**F8W031 (DUF3456 domain-containing protein) in Homo sapiens**

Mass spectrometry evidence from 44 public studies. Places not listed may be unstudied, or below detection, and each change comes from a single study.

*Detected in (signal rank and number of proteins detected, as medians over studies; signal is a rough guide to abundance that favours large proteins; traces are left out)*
• Kasumi-1 cells [#520 of 4200 (1 study)]
• Mast97 cells [#780 of 8700 (1 study)]
• MAST109 cells [#780 of 8700 (1 study)]
• KCNR cells [#850 of 8700 (1 study)]
• HGEK-16 gingival keratinocytes (Homo sapiens with Aggregatibacter aphrophilus) [#640 of 3300 (1 study)]
• HGEK-16 gingival keratinocytes (Homo sapiens with Aggregatibacter actinomycetemcomitans) [#660 of 3300 (1 study)]
• HGEK-16 gingival keratinocytes (Homo sapiens with Aggregatibacter aphrophilus with Aggregatibacter actinomycetemcomitans) [#670 of 3300 (1 study)]
• coronary artery smooth muscle cells [#720 of 3600 (2 studies, 680 to 760)]
• acute myeloid leukemia cells [#820 of 4300 (1 study)]
• HGEK-16 gingival keratinocytes [#720 of 3100 (1 study)]
• Caki-1 cells [#620 of 2200 (1 study)]
• T2 cells [#980 of 4700 (1 study)]
• red blood cells [#360 of 550 (1 study)]
• pancreatic islets [#1100 of 4700 (1 study)]
• neural progenitor cells [#750 of 2100 (2 studies, 740 to 760)]
• PNT1A cells [#1200 of 5300 (1 study)]
• monocyte-derived mature dendritic cells [#1100 of 3900 (1 study)]
• monocyte-derived mature dendritic cells (Homo sapiens with Human alphaherpesvirus 1) [#1100 of 3900 (1 study)]
• epithelial cells [#920 of 2900 (1 study)]
• mature monocyte-derived dendritic cells (Homo sapiens with human herpesvirus 2) [#1100 of 3800 (1 study)]
• mural thrombus [#730 of 1700 (1 study)]
• mature monocyte-derived dendritic cells (Homo sapiens with human herpesvirus 1) [#1100 of 3800 (1 study)]
• monocyte-derived mature dendritic cells (Homo sapiens with Human alphaherpesvirus 2) [#1100 of 3900 (1 study)]
• OMM2.3 cells [#1000 of 3300 (1 study)]
• cortical neurons [#870 of 2200 (1 study)]
• infrarenal aorta [#920 of 2300 (1 study)]
• hTERT-BJ-5ta fibroblasts [#930 of 2300 (1 study)]
• mature monocyte-derived dendritic cells [#1200 of 3800 (1 study)]
• A549-ACE2 cells [#1600 of 6300 (1 study)]
• monocytes [#1300 of 3900 (1 study)]
• mammary gland [#630 of 950 (1 study)]
• A549-ACE2 cells (Homo sapiens with Severe acute respiratory syndrome coronavirus 2) [#1600 of 6300 (1 study)]
• mitral valve [#890 of 1900 (2 studies, 350 to 1400)]
• SKOV3-IP1 cells [#1600 of 6300 (1 study)]
• SEM cells [#2000 of 8100 (1 study)]
• neutrophils [#1100 of 2700 (2 studies, 400 to 1900)]
• 786-O cells [#900 of 1600 (1 study)]
• T24 cells [#1600 of 4400 (2 studies, 990 to 2200)]
• uterine fluid [#1200 of 2400 (1 study)]
• temporal cortex [#1900 of 5300 (1 study)]
• ACH-3P cells [#1300 of 2600 (1 study)]
• organotypic epidermis [#2400 of 6700 (1 study)]
• prefrontal cortex [#2700 of 8500 (1 study)]
• A549 cells (Homo sapiens with Severe acute respiratory syndrome coronavirus 2) [#1600 of 2900 (1 study)]
• OVCAR-8 cells [#1500 of 2300 (1 study)]
• HT-1080 cells [#3000 of 8900 (1 study)]
• HepaRG cells [#1500 of 2200 (1 study)]
• iPSC-derived microglia [#2700 of 6500 (1 study)]
• craniopharyngioma [#2500 of 5300 (1 study)]
• K029A cells [#3100 of 6600 (1 study)]
• bronchoalveolar lavage fluid [#2900 of 4600 (1 study)]

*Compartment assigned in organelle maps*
• endoplasmic reticulum [CFBE41o- cells]

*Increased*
• RSL3 vs vehicle (DMSO) — human HT-1080 fibrosarcoma cells — 1.3-fold (n=3)
• aneurysm tissue without thrombus vs control aorta — infrarenal abdominal aorta tissue from human adults — 1.5-fold (n=5)
• pitavastatin (24 h) vs DMSO, in BRAF-inhibitor resistant cells — human K029A melanoma cells — 1.3-fold (n=3)

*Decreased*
• day 60 vs day 5 of maturation, wild type — human iPSC-derived cardiomyocytes — 1.9-fold (n=3)
• day 60 vs day 5 of maturation, cTnC D65A mutant — human iPSC-derived cardiomyocytes — 2-fold (n=3)
• chronic BRAF-inhibitor resistant vs parental, both DMSO-treated — human K029A melanoma cells — 1.4-fold (n=3)